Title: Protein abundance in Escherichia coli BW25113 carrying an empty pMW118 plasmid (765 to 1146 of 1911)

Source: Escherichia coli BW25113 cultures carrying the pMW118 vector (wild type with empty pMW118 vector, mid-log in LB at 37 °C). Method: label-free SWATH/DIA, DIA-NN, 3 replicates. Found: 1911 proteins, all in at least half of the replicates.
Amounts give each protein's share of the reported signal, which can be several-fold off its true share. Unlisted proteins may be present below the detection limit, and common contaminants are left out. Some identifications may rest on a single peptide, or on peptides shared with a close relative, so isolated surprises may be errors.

gene,protein name,share (ppm),found in
yadG,Uncharacterized ABC transporter ATP-binding protein YadG,120,3/3
wbbK,Putative glycosyltransferase WbbK,120,3/3
queE,7-carboxy-7-deazaguanine synthase,120,3/3
hemE,Uroporphyrinogen decarboxylase,120,3/3
oppB,Oligopeptide transport system permease protein OppB,120,3/3
hflX,GTPase HflX,120,3/3
mog,Molybdopterin adenylyltransferase,120,3/3
ibpB,Small heat shock protein IbpB,120,3/3
gltI,Glutamate/aspartate import solute-binding protein,120,3/3
yncE,Uncharacterized protein YncE,120,3/3
mglC,Galactose/methyl galactoside import permease protein MglC,120,3/3
kdsC,3-deoxy-D-manno-octulosonate 8-phosphate phosphatase KdsC,120,3/3
dppA,Dipeptide-binding protein,120,3/3
mlaF,Intermembrane phospholipid transport system ATP-binding protein MlaF,120,3/3
tas,Protein tas,120,3/3
wzzE,ECA polysaccharide chain length modulation protein,120,3/3
pitA,Low-affinity inorganic phosphate transporter PitA,120,3/3
ycdX,Probable phosphatase YcdX,120,3/3
dnaB,Replicative DNA helicase DnaB,120,3/3
ptsN,Nitrogen regulatory protein,120,3/3
dacC,D-alanyl-D-alanine carboxypeptidase DacC,120,3/3
pfkB,ATP-dependent 6-phosphofructokinase isozyme 2,120,3/3
oxyR,DNA-binding transcriptional dual regulator OxyR,120,3/3
sspB,Stringent starvation protein B,120,3/3
yfcE,Phosphodiesterase YfcE,120,3/3
ribD,Riboflavin biosynthesis protein RibD,120,3/3
queD,"6-carboxy-5,6,7,8-tetrahydropterin synthase",110,3/3
metJ,Met repressor,110,3/3
nrdD,Anaerobic ribonucleoside-triphosphate reductase,110,3/3
yfdI,Uncharacterized protein YfdI,110,3/3
pncC,Nicotinamide-nucleotide amidohydrolase PncC,110,3/3
oppD,Oligopeptide transport ATP-binding protein OppD,110,3/3
yciO,Uncharacterized protein YciO,110,3/3
trmA,tRNA/tmRNA (uracil-C(5))-methyltransferase,110,3/3
cysB,HTH-type transcriptional regulator CysB,110,3/3
frdC,Fumarate reductase subunit C,110,3/3
murB,UDP-N-acetylenolpyruvoylglucosamine reductase,110,3/3
mnmG,tRNA uridine 5-carboxymethylaminomethyl modification enzyme MnmG,110,3/3
ybjP,Uncharacterized lipoprotein YbjP,110,3/3
rsgA,Small ribosomal subunit biogenesis GTPase RsgA,110,3/3
wecC,UDP-N-acetyl-D-mannosamine dehydrogenase,110,3/3
gpsA,Glycerol-3-phosphate dehydrogenase [NAD(P)+],110,3/3
ligA,DNA ligase,110,3/3
argG,Argininosuccinate synthase,110,3/3
zapA,Cell division protein ZapA,110,3/3
tdcE,PFL-like enzyme TdcE,110,3/3
purH,Bifunctional purine biosynthesis protein PurH,110,3/3
mlaB,Intermembrane phospholipid transport system binding protein MlaB,110,3/3
tsaC,Threonylcarbamoyl-AMP synthase,110,3/3
yagU,Inner membrane protein YagU,110,3/3
gmhB,"D-glycero-beta-D-manno-heptose-1,7-bisphosphate 7-phosphatase",110,3/3
dhaM,"PEP-dependent dihydroxyacetone kinase, phosphoryl donor subunit DhaM",110,3/3
ycfP,UPF0227 protein YcfP,110,3/3
rcnB,Nickel/cobalt homeostasis protein RcnB,110,3/3
rlmL,Ribosomal RNA large subunit methyltransferase K/L,110,3/3
lptB,Lipopolysaccharide export system ATP-binding protein LptB,110,3/3
entB,Enterobactin synthase component B,110,3/3
folA,Dihydrofolate reductase,110,3/3
thiL,Thiamine-monophosphate kinase,110,3/3
rlmE,Ribosomal RNA large subunit methyltransferase E,110,3/3
bglX,Periplasmic beta-glucosidase,110,3/3
lptE,LPS-assembly lipoprotein LptE,110,3/3
yqgE,UPF0301 protein YqgE,110,3/3
tatE,Sec-independent protein translocase protein TatE,110,3/3
lolD,Lipoprotein-releasing system ATP-binding protein LolD,110,3/3
uup,ATP-binding protein Uup,110,3/3
yccU,Uncharacterized protein YccU,110,3/3
rlmJ,Ribosomal RNA large subunit methyltransferase J,110,3/3
ispH,4-hydroxy-3-methylbut-2-enyl diphosphate reductase,110,3/3
fecB,Fe(3+) dicitrate-binding periplasmic protein FecB,110,3/3
yrdA,Protein YrdA,100,3/3
slyA,Transcriptional regulator SlyA,100,3/3
serA,D-3-phosphoglycerate dehydrogenase,100,3/3
rsmA,Ribosomal RNA small subunit methyltransferase A,100,3/3
dld,Quinone-dependent D-lactate dehydrogenase,100,3/3
cysP,Thiosulfate-binding protein,100,3/3
glpX,"Fructose-1,6-bisphosphatase 1 class 2",100,3/3
aphA,Class B acid phosphatase,100,3/3
ppsA,Phosphoenolpyruvate synthase,100,3/3
prfA,Peptide chain release factor RF1,100,3/3
plsC,1-acyl-sn-glycerol-3-phosphate acyltransferase,100,3/3
gloC,Hydroxyacylglutathione hydrolase GloC,100,3/3
malQ,4-alpha-glucanotransferase,100,3/3
nuoL,NADH-quinone oxidoreductase subunit L,100,3/3
frmB,S-formylglutathione hydrolase FrmB,100,3/3
coaA,Pantothenate kinase,100,3/3
rffG,"dTDP-glucose 4,6-dehydratase 2",100,3/3
nirB,Nitrite reductase (NADH) large subunit,100,3/3
lpxT,Lipid A 1-diphosphate synthase,100,3/3
rihC,Non-specific ribonucleoside hydrolase RihC,100,3/3
argR,Arginine repressor,100,3/3
queC,7-cyano-7-deazaguanine synthase,100,3/3
mdoH,Glucans biosynthesis glucosyltransferase H,100,3/3
tdk,Thymidine kinase,100,3/3
secF,Protein translocase subunit SecF,100,3/3
azoR,FMN-dependent NADH:quinone oxidoreductase,100,3/3
speE,Polyamine aminopropyltransferase,100,3/3
folP,Dihydropteroate synthase,100,3/3
nlpD,Murein hydrolase activator NlpD,99,3/3
gltD,Glutamate synthase [NADPH] small chain,99,3/3
dcp,Dipeptidyl carboxypeptidase,99,3/3
gshA,Glutamate--cysteine ligase,99,3/3
gutQ,Arabinose 5-phosphate isomerase GutQ,99,3/3
hisG,ATP phosphoribosyltransferase,99,3/3
ddlB,D-alanine--D-alanine ligase B,99,3/3
iadA,Isoaspartyl dipeptidase,99,3/3
yghJ,Putative lipoprotein AcfD homolog,98,3/3
folC,Dihydrofolate synthase/folylpolyglutamate synthase,97,3/3
cspD,Cold shock-like protein CspD,97,3/3
dtpA,Dipeptide and tripeptide permease A,97,3/3
ybaY,Uncharacterized lipoprotein YbaY,97,3/3
hdeB,Acid stress chaperone HdeB,97,3/3
mppA,Periplasmic murein peptide-binding protein MppA,97,3/3
nagD,Ribonucleotide monophosphatase NagD,97,3/3
ygiF,Inorganic triphosphatase,97,3/3
yihX,Alpha-D-glucose 1-phosphate phosphatase YihX,96,3/3
fadR,Fatty acid metabolism regulator protein,96,3/3
ygiM,Uncharacterized protein YgiM,96,3/3
hchA,Protein/nucleic acid deglycase 1,96,3/3
rlmB,23S rRNA (guanosine-2'-O-)-methyltransferase RlmB,95,3/3
thrB,Homoserine kinase,95,3/3
pyrB,Aspartate carbamoyltransferase catalytic subunit,95,3/3
dctA,Aerobic C4-dicarboxylate transport protein,95,3/3
gltB,Glutamate synthase [NADPH] large chain,95,3/3
ydeN,Uncharacterized sulfatase YdeN,95,3/3
rsmG,Ribosomal RNA small subunit methyltransferase G,95,3/3
tyrR,HTH-type transcriptional regulatory protein TyrR,94,3/3
maa,Maltose O-acetyltransferase,94,3/3
waaY,Lipopolysaccharide core heptose(II) kinase WaaY,94,3/3
ybeY,Endoribonuclease YbeY,94,3/3
csrA,Carbon storage regulator,94,3/3
yjaG,Uncharacterized protein YjaG,93,3/3
yajD,Putative HNH nuclease YajD,92,3/3
tyrB,Aromatic-amino-acid aminotransferase,92,3/3
hrpA,ATP-dependent RNA helicase HrpA,92,3/3
yhdE,dTTP/UTP pyrophosphatase,92,3/3
ybiB,Uncharacterized protein YbiB,92,3/3
ung,Uracil-DNA glycosylase,91,3/3
lexA,LexA repressor,91,3/3
hsdR,Type I restriction enzyme EcoKI endonuclease subunit,91,3/3
yecD,Isochorismatase family protein YecD,91,3/3
ubiG,Ubiquinone biosynthesis O-methyltransferase,91,3/3
hscB,Co-chaperone protein HscB,91,3/3
allR,HTH-type transcriptional repressor AllR,91,3/3
solA,N-methyl-L-tryptophan oxidase,90,3/3
mscS,Small-conductance mechanosensitive channel,90,3/3
rlmM,Ribosomal RNA large subunit methyltransferase M,90,3/3
zapD,Cell division protein ZapD,90,3/3
moaC,Cyclic pyranopterin monophosphate synthase,90,3/3
lpxM,Lipid A biosynthesis myristoyltransferase,90,3/3
tehB,Tellurite methyltransferase,89,3/3
hybC,Hydrogenase-2 large chain,89,3/3
panD,Aspartate 1-decarboxylase,89,3/3
yjeI,Uncharacterized protein YjeI,89,3/3
mnmE,tRNA modification GTPase MnmE,89,3/3
rhlE,ATP-dependent RNA helicase RhlE,89,3/3
corA,Magnesium transport protein CorA,89,3/3
yciI,Protein YciI,88,3/3
coaBC,Coenzyme A biosynthesis bifunctional protein CoaBC,88,3/3
fkpB,FKBP-type 16 kDa peptidyl-prolyl cis-trans isomerase,88,3/3
nemA,N-ethylmaleimide reductase,88,3/3
hisB,Histidine biosynthesis bifunctional protein HisB,88,3/3
cysN,Sulfate adenylyltransferase subunit 1,88,3/3
nanT,Sialic acid transporter NanT,88,3/3
ydhR,Putative monooxygenase YdhR,87,3/3
yajL,Protein/nucleic acid deglycase 3,87,3/3
mscL,Large-conductance mechanosensitive channel,87,3/3
murD,UDP-N-acetylmuramoylalanine--D-glutamate ligase,87,3/3
uxuB,D-mannonate oxidoreductase,87,3/3
ydhQ,Protein YdhQ,87,3/3
yiaF,Uncharacterized protein YiaF,87,3/3
yibT,Uncharacterized protein YibT,87,3/3
tolQ,Tol-Pal system protein TolQ,86,3/3
uspD,Universal stress protein D,86,3/3
grxB,Glutaredoxin 2,85,3/3
pdxJ,Pyridoxine 5'-phosphate synthase,85,3/3
aroB,3-dehydroquinate synthase,85,3/3
wbbJ,Putative lipopolysaccharide biosynthesis O-acetyl transferase WbbJ,85,3/3
ydcY,Uncharacterized protein YdcY,85,3/3
plaP,Low-affinity putrescine importer PlaP,84,3/3
znuA,High-affinity zinc uptake system protein ZnuA,84,3/3
parE,DNA topoisomerase 4 subunit B,84,3/3
trxC,Thioredoxin 2,84,3/3
yfdH,Prophage bactoprenol glucosyl transferase homolog,84,3/3
ybaK,Cys-tRNA(Pro)/Cys-tRNA(Cys) deacylase YbaK,84,3/3
dusA,tRNA-dihydrouridine(20/20a) synthase,84,3/3
yciA,Acyl-CoA thioester hydrolase YciA,84,3/3
yfcD,Uncharacterized Nudix hydrolase YfcD,83,3/3
bolA,DNA-binding transcriptional regulator BolA,83,3/3
gabD,Succinate-semialdehyde dehydrogenase [NADP(+)] GabD,83,3/3
yjbJ,UPF0337 protein YjbJ,83,3/3
emrA,Multidrug export protein EmrA,83,3/3
asnB,Asparagine synthetase B [glutamine-hydrolyzing],83,3/3
mtlA,PTS system mannitol-specific EIICBA component,83,3/3
msrB,Peptide methionine sulfoxide reductase MsrB,83,3/3
yhhX,Uncharacterized oxidoreductase YhhX,83,3/3
hflD,High frequency lysogenization protein HflD,82,3/3
pheA,Bifunctional chorismate mutase/prephenate dehydratase,82,3/3
rnk,Regulator of nucleoside diphosphate kinase,82,3/3
trpB,Tryptophan synthase beta chain,82,3/3
ycgL,Protein YcgL,82,3/3
dapF,Diaminopimelate epimerase,82,3/3
pstS,Phosphate-binding protein PstS,81,3/3
dadX,"Alanine racemase, catabolic",81,3/3
galT,Galactose-1-phosphate uridylyltransferase,81,3/3
moaE,Molybdopterin synthase catalytic subunit,81,3/3
mltA,Membrane-bound lytic murein transglycosylase A,81,3/3
avtA,Valine--pyruvate aminotransferase,81,3/3
ivy,Inhibitor of vertebrate lysozyme,81,3/3
ybaL,Putative cation/proton antiporter YbaL,80,3/3
cra,Catabolite repressor/activator,80,3/3
dnaA,Chromosomal replication initiator protein DnaA,80,3/3
yffS,Uncharacterized protein YffS,79,3/3
moaD,Molybdopterin synthase sulfur carrier subunit,79,3/3
dcyD,D-cysteine desulfhydrase,79,3/3
cysZ,Sulfate transporter CysZ,79,3/3
relA,GTP pyrophosphokinase,79,3/3
yeeZ,Protein YeeZ,79,3/3
chrR,Quinone reductase,79,3/3
btuE,Thioredoxin/glutathione peroxidase BtuE,78,3/3
napA,Periplasmic nitrate reductase,78,3/3
mak,Fructokinase,78,3/3
ybhA,Pyridoxal phosphate phosphatase YbhA,78,3/3
emtA,Endo-type membrane-bound lytic murein transglycosylase A,78,3/3
atpB,ATP synthase subunit a,78,3/3
murG,UDP-N-acetylglucosamine--N-acetylmuramyl-(pentapeptide) pyrophosphoryl-undecaprenol N-acetylglucosamine transferase,78,3/3
relB,Antitoxin RelB,77,3/3
rnd,Ribonuclease D,77,3/3
trkA,Trk system potassium uptake protein TrkA,77,3/3
gstB,Glutathione S-transferase GstB,77,3/3
pdxH,Pyridoxine/pyridoxamine 5'-phosphate oxidase,77,3/3
gsk,Guanosine-inosine kinase,77,3/3
murF,UDP-N-acetylmuramoyl-tripeptide--D-alanyl-D-alanine ligase,76,3/3
dapE,Succinyl-diaminopimelate desuccinylase,76,3/3
ydcL,Uncharacterized lipoprotein YdcL,76,3/3
ubiD,3-octaprenyl-4-hydroxybenzoate carboxy-lyase,76,3/3
glnQ,Glutamine transport ATP-binding protein GlnQ,76,3/3
rbsD,D-ribose pyranase,76,3/3
exbB,Biopolymer transport protein ExbB,76,3/3
epd,D-erythrose-4-phosphate dehydrogenase,76,3/3
yggN,Uncharacterized protein YggN,75,3/3
fucU,L-fucose mutarotase,75,3/3
aroE,Shikimate dehydrogenase (NADP(+)),75,3/3
degQ,Periplasmic pH-dependent serine endoprotease DegQ,74,3/3
acnA,Aconitate hydratase A,74,3/3
cpdB,"2',3'-cyclic-nucleotide 2'-phosphodiesterase/3'-nucleotidase",74,3/3
zntA,Zinc/cadmium/lead-transporting P-type ATPase,74,3/3
yigA,Uncharacterized protein YigA,74,3/3
yheS,Probable ATP-binding protein YheS,74,3/3
acrF/acrB,Multidrug export protein AcrF,74,3/3
cueO,Multicopper oxidase CueO,74,3/3
lipB,Octanoyltransferase,74,3/3
roxA,Ribosomal protein uL16 3-hydroxylase,74,3/3
fadL,Long-chain fatty acid transport protein,74,3/3
purM,Phosphoribosylformylglycinamidine cyclo-ligase,74,3/3
tabA,Toxin-antitoxin biofilm protein TabA,74,3/3
panZ,PanD regulatory factor,74,3/3
narP,Nitrate/nitrite response regulator protein NarP,74,3/3
artP,Arginine transport ATP-binding protein ArtP,73,3/3
frmR,Transcriptional repressor FrmR,73,3/3
kdsD,Arabinose 5-phosphate isomerase KdsD,73,3/3
zipA,Cell division protein ZipA,73,3/3
mfd,Transcription-repair-coupling factor,73,3/3
fabR,HTH-type transcriptional repressor FabR,72,3/3
mtfA,Mlc titration factor A,72,3/3
yhjJ,Protein YhjJ,72,3/3
pepT,Peptidase T,72,3/3
ilvE,Branched-chain-amino-acid aminotransferase,72,3/3
mutS,DNA mismatch repair protein MutS,72,3/3
evgA,DNA-binding transcriptional activator EvgA,72,3/3
cysQ,"3'(2'),5'-bisphosphate nucleotidase CysQ",71,3/3
uvrD,DNA helicase II,71,3/3
rapZ,RNase adapter protein RapZ,71,3/3
gpmB,Probable phosphoglycerate mutase GpmB,71,3/3
yaaA,DNA-binding and peroxide stress resistance protein YaaA,70,3/3
ybjN,Uncharacterized protein YbjN,70,3/3
mdaB,NADPH:quinone oxidoreductase MdaB,70,3/3
mrr,Type IV methyl-directed restriction enzyme EcoKMrr,70,3/3
sixA,Phosphohistidine phosphatase SixA,69,3/3
yjjA,Uncharacterized protein YjjA,69,3/3
tesB,Acyl-CoA thioesterase 2,69,3/3
pyrI,Aspartate carbamoyltransferase regulatory chain,68,3/3
loiP,Metalloprotease LoiP,68,3/3
rlmG,Ribosomal RNA large subunit methyltransferase G,68,3/3
sseB,Protein SseB,68,3/3
alaA,Glutamate-pyruvate aminotransferase AlaA,68,3/3
rnpA,Ribonuclease P protein component,68,3/3
exbD,Biopolymer transport protein ExbD,68,3/3
rph,Truncated inactive ribonuclease PH,68,3/3
yaiL,Uncharacterized protein YaiL,68,3/3
arcB,Aerobic respiration control sensor protein ArcB,68,3/3
yciH,Uncharacterized protein YciH,67,3/3
yjhU,Uncharacterized transcriptional regulator YjhU,67,3/3
nfo,Endonuclease 4,67,3/3
ansA,L-asparaginase 1,67,3/3
dacB,D-alanyl-D-alanine carboxypeptidase DacB,67,3/3
rstA,Transcriptional regulatory protein RstA,67,3/3
ycfH,Uncharacterized metal-dependent hydrolase YcfH,66,3/3
yqjI,Transcriptional regulator YqjI,66,3/3
uvrY,Response regulator UvrY,66,3/3
pqiB,Intermembrane transport protein PqiB,66,3/3
rbsA/araG,Ribose import ATP-binding protein RbsA,66,3/3
cnu,OriC-binding nucleoid-associated protein,65,3/3
asnA,Aspartate--ammonia ligase,64,3/3
tolR,Tol-Pal system protein TolR,64,3/3
pdhR,Pyruvate dehydrogenase complex repressor,64,3/3
ribF,Bifunctional riboflavin kinase/FMN adenylyltransferase,64,3/3
yhiI,Uncharacterized protein YhiI,64,3/3
malF,Maltose/maltodextrin transport system permease protein MalF,64,3/3
rlmH,Ribosomal RNA large subunit methyltransferase H,64,3/3
fbaB,Fructose-bisphosphate aldolase class 1,63,3/3
gntR,HTH-type transcriptional regulator GntR,63,3/3
fumC,Fumarate hydratase class II,63,3/3
ftsP,Cell division protein FtsP,63,3/3
mtlD,Mannitol-1-phosphate 5-dehydrogenase,63,3/3
ushA,Protein UshA,63,3/3
msrA,Peptide methionine sulfoxide reductase MsrA,63,3/3
pepE,Peptidase E,62,3/3
yqaB,Fructose-1-phosphate phosphatase YqaB,62,3/3
purE,N5-carboxyaminoimidazole ribonucleotide mutase,62,3/3
nudE,ADP compounds hydrolase NudE,62,3/3
yaeP,UPF0253 protein YaeP,62,3/3
metH,Methionine synthase,62,3/3
yciT,Uncharacterized HTH-type transcriptional regulator YciT,62,3/3
yigB,5-amino-6-(5-phospho-D-ribitylamino)uracil phosphatase YigB,62,3/3
ybfF,Esterase YbfF,62,3/3
glgC,Glucose-1-phosphate adenylyltransferase,62,3/3
slp,Outer membrane protein Slp,62,3/3
yehS,Uncharacterized protein YehS,62,3/3
yqcA,Flavodoxin YqcA,61,3/3
tmk,Thymidylate kinase,61,3/3
fucI,L-fucose isomerase,61,3/3
lrhA,Probable HTH-type transcriptional regulator LrhA,61,3/3
aroA,3-phosphoshikimate 1-carboxyvinyltransferase,61,3/3
gstA,Glutathione S-transferase GstA,61,3/3
ydbK,Probable pyruvate-flavodoxin oxidoreductase,61,3/3
cysM,Cysteine synthase B,61,3/3
yebO,Uncharacterized protein YebO,60,3/3
amn,AMP nucleosidase,60,3/3
acs,Acetyl-coenzyme A synthetase,60,3/3
cydC,Glutathione/L-cysteine transport system ATP-binding/permease protein CydC,59,3/3
sohB,Probable protease SohB,59,3/3
mreC,Cell shape-determining protein MreC,59,3/3
alaC,Glutamate-pyruvate aminotransferase AlaC,59,3/3
yceF,7-methyl-GTP pyrophosphatase,59,3/3
yagE,Putative 2-dehydro-3-deoxy-D-gluconate aldolase YagE,59,3/3
rob,Right origin-binding protein,58,3/3
betB,Betaine aldehyde dehydrogenase,58,3/3
wecB,UDP-N-acetylglucosamine 2-epimerase,58,3/3
gcd,Quinoprotein glucose dehydrogenase,58,3/3
lpxL,Lipid A biosynthesis lauroyltransferase,58,3/3
gpr,L-glyceraldehyde 3-phosphate reductase,58,3/3
ftsN,Cell division protein FtsN,58,3/3
fxsA,UPF0716 protein FxsA,58,3/3
pdxY,Pyridoxal kinase PdxY,58,3/3
yciK,Uncharacterized oxidoreductase YciK,58,3/3
ycbX,Uncharacterized protein YcbX,58,3/3
cysE,Serine acetyltransferase,58,3/3
rna,Ribonuclease I,58,3/3
yccJ,Uncharacterized protein YccJ,58,3/3
tsaE,tRNA threonylcarbamoyladenosine biosynthesis protein TsaE,57,3/3
ratB,UPF0125 protein RatB,57,3/3
holE,DNA polymerase III subunit theta,57,3/3
trhO,tRNA uridine(34) hydroxylase,57,3/3
trmH,tRNA (guanosine(18)-2'-O)-methyltransferase,57,3/3
eptC,Phosphoethanolamine transferase EptC,57,3/3
ppx,Exopolyphosphatase,56,3/3
nuoK,NADH-quinone oxidoreductase subunit K,56,3/3
ybjQ,UPF0145 protein YbjQ,56,3/3
cfa,Cyclopropane-fatty-acyl-phospholipid synthase,56,3/3
rpoN,RNA polymerase sigma-54 factor,56,3/3
glgA,Glycogen synthase,56,3/3
ygiB,UPF0441 protein YgiB,56,3/3
nadC,Nicotinate-nucleotide pyrophosphorylase [carboxylating],56,3/3
elaB,Protein ElaB,56,3/3
ypfH,Esterase YpfH,55,2/3
uxaC,Uronate isomerase,55,3/3
alsB,D-allose-binding periplasmic protein,55,3/3
rlpA,Endolytic peptidoglycan transglycosylase RlpA,55,3/3
cysJ,Sulfite reductase [NADPH] flavoprotein alpha-component,55,3/3
yhbW,Luciferase-like monooxygenase,55,3/3
phoU,Phosphate-specific transport system accessory protein PhoU,55,3/3